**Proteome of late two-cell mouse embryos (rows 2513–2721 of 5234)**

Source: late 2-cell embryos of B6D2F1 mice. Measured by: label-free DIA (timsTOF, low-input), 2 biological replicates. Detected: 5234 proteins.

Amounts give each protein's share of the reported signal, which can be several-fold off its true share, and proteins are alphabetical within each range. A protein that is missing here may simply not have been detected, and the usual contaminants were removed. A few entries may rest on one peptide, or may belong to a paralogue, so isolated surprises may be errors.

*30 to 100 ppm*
- Abl2 [Q4JIM5]
- Acy1 [Q99JW2]
- Adprs [Q8CG72]
- Aff4 [Q9ESC8]
- Agk [Q9ESW4]
- Agr3 [Q8R3W7]
- Ahsa2 [Q8N9S3]
- Akt1 [P31750]
- Alg2 [Q9DBE8]
- Amn1 [B8JKV0]
- Ano10 [Q8BH79]
- Ap3s1 [Q9DCR2]
- Arfgef2 [A2A5R2]
- Armc6 [Q8BNU0]
- Atp1b1 [P14094]
- Avl9 [Q80U56]
- Baz2a [Q91YE5]
- Bcl2l13 [P59017]
- Bhmt [O35490]
- Bub1 [O08901]
- Bzw1 [Q9CQC6]
- Calb1 [P12658]
- Capn2 [O08529]
- Casp3 [P70677]
- Ccdc9 [Q8VC31]
- Ccna2 [P51943]
- Cds1 [P98191]
- Cep57l1 [Q8VDS7]
- Cisd2 [Q9CQB5]
- Ckm [P07310]
- Cks2 [P56390]
- Clcn5 [Q9WVD4]
- Clip1 [Q922J3]
- Clip2 [Q9Z0H8]
- Clpx [Q9JHS4]
- Cmtm4 [Q8CJ61]
- Cndp2 [Q9D1A2]
- Cog3 [Q8CI04]
- Crot [Q9DC50]
- Cyrib [Q921M7]
- Dctn2 [Q99KJ8]
- Dctn6 [Q9WUB4]
- Ddx39a [Q8VDW0]
- Dnajb6 [O54946]
- Dnajc2 [P54103]
- Eif3m [Q99JX4]
- Elavl1 [P70372]
- Elp1 [Q7TT37]
- Erg28 [Q9ERY9]
- Ewsr1 [Q61545]
- Ezh2 [Q61188]
- Fam114a2 [Q8VE88]
- Fbxo30 [Q8BJL1]
- Fnbp4 [Q6ZQ03]
- Fndc3a [Q8BX90]
- Fut8 [Q9WTS2]
- Galnt12 [Q8BGT9]
- Gart [Q64737]
- Gga3 [Q8BMI3]
- Gls [D3Z7P3]
- Gmnn [O88513]
- Gnl2 [Q99LH1]
- Gnpat [P98192]
- Golt1b [Q9CR60]
- Hcfc1 [Q61191]
- Hddc2 [Q3SXD3]
- Herc4 [Q6PAV2]
- Herpud2 [Q9JJC9]
- Hirip3 [Q8BLH7]
- Hmgcs1 [Q8JZK9]
- Htra1 [Q9R118]
- Ier3ip1 [Q9CR20]
- Ift25 [Q9D6H2]
- Igf2bp2 [Q5SF07]
- Ilkap [Q8R0F6]
- Inpp5k [Q8C5L6]
- Isca1 [Q9D924]
- Jup [Q02257]
- Kctd5 [Q8VC57]
- Kif4 [P33174]
- Kyat3 [Q71RI9]
- Lars2 [Q8VDC0]
- Lig1 [P37913]
- Lig3 [P97386]
- Llgl2 [Q3TJ91]
- Lmna [P48678]
- Lrba [Q9ESE1]
- Lrch4 [Q921G6]
- Map4k4 [P97820]
- Map7 [O88735]
- Mepce [Q8K3A9]
- Mgat4b [Q812F8]
- Mnat1 [P51949]
- Morc3 [F7BJB9]
- Mre11 [Q61216]
- Mrpl41 [Q9CQN7]
- Mrps34 [Q9JIK9]
- Mrtfb [P59759]
- Mtfr1l [Q9CWE0]
- Mthfs [Q9D110]
- Myo5a [Q99104]
- Ndufaf4 [Q9D1H6]
- Ndufaf7 [Q9CWG8]
- Ndufs5 [Q99LY9]
- Nfatc2ip [O09130]
- Nin [Q61043]
- Nom1 [Q3UFM5]
- Nop56 [Q9D6Z1]
- Numa1 [E9Q7G0]
- Osbpl11 [Q8CI95]
- Oser1 [Q9D722]
- Pcm1 [Q9R0L6]
- Pcyox1l [Q8C7K6]
- Pcyt1b [Q811Q9]
- Phactr4 [Q501J7]
- Phc2 [Q9QWH1]
- Phf5a [P83870]
- Pla2g6 [P97819]
- Plcg2 [Q8CIH5]
- Pold2 [O35654]
- Pole2 [O54956]
- Polr1d [P97304]
- Ppfia2 [Q8BSS9]
- Prkdc [P97313]
- Prpf31 [Q8CCF0]
- Prpf38b [Q80SY5]
- Psmg2 [Q9EST4]
- Ptgr2 [Q8VDQ1]
- Rabggtb [P53612]
- Rassf5 [Q5EBH1]
- Rcc1 [Q8VE37]
- Rchy1 [Q9CR50]
- Reep4 [Q8K072]
- Rnf2 [Q9CQJ4]
- Rpl39 [P62892]
- Rps6ka6 [Q7TPS0]
- Rps6kb2 [Q9Z1M4]
- Rsl1d1 [Q8BVY0]
- Scaf4 [Q7TSH6]
- Sco2 [Q8VCL2]
- Senp8 [Q9D2Z4]
- Sestd1 [Q80UK0]
- Setdb1 [O88974]
- Sf1 [Q64213]
- Sf3a2 [Q62203]
- Sft2d2 [Q8VD57]
- Sgf29 [Q9DA08]
- Sgta [Q8BJU0]
- Sh3gl1 [Q62419]
- Shkbp1 [Q6P7W2]
- Sirt4 [Q8R216]
- Slc25a14 [Q9Z2B2]
- Slc25a48 [Q8BW66]
- Slc27a4 [Q91VE0]
- Slc30a9 [Q5IRJ6]
- Slc4a2 [P13808]
- Slc7a11 [Q9WTR6]
- Slc7a6 [Q8BGK6]
- Slco3a1 [Q8R3L5]
- Smad3 [Q8BUN5]
- Snupn [Q80W37]
- Sp110 [Q8BVK9]
- Spg7 [Q3ULF4]
- Spryd7 [Q3TFQ1]
- Srsf5 [O35326]
- St7 [Q99M96]
- Stk4 [Q9JI11]
- Stx8 [O88983]
- Stxbp1 [O08599]
- Tacc1 [Q6Y685]
- Tanc1 [Q0VGY8]
- Tarbp2 [P97473]
- Tbc1d10b [Q8BHL3]
- Tdp1 [Q8BJ37]
- Tdrp [Q8C5P7]
- Tex19.1 [Q99MV2]
- Tex30 [Q3TUU5]
- Them4 [Q3UUI3]
- Tinf2 [Q9QXG9]
- Tmco1 [Q921L3]
- Tmed1 [Q3V009]
- Tmed4 [Q8R1V4]
- Tmem165 [P52875]
- Tom1l1 [Q923U0]
- Trafd1 [Q3UDK1]
- Tram1 [Q91V04]
- Trim11 [Q99PQ2]
- Trim33 [Q99PP7]
- Trim6 [Q8BGE7]
- Trmt112 [Q9DCG9]
- Tspan6 [O70401]
- Ttc4 [Q8R3H9]
- Txlna [Q6PAM1]
- Txndc12 [Q9CQU0]
- Ubr2 [Q6WKZ8]
- Ufl1 [Q8CCJ3]
- Unc45a [Q99KD5]
- Urb1 [Q571H0]
- Uros [P51163]
- Uxs1 [Q91XL3]
- Vps11 [Q91W86]
- Vps13a [Q5H8C4]
- Vps35l [Q8BWQ6]
- Washc5 [Q8C2E7]
- Wdr77 [Q99J09]
- Ythdf3 [Q8BYK6]
- Zfand2b [Q91X58]
- Zfand5 [O88878]
- Zfyve21 [Q8VCM3]